## Plasmodium falciparum PF3D7_0621300 (mRNA-binding protein PUF3) [C6KT51]

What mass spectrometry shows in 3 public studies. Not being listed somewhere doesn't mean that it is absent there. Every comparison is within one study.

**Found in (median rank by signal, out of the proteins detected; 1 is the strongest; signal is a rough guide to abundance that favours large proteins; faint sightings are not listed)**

  gametocytes; rank 1500 of 4300 (1 study)
  cultured cells; rank 1600 of 3800 (2 studies, 730 to 2400)
  asexual blood stage (Plasmodium falciparum with Homo sapiens); rank 2400 of 5900 (1 study)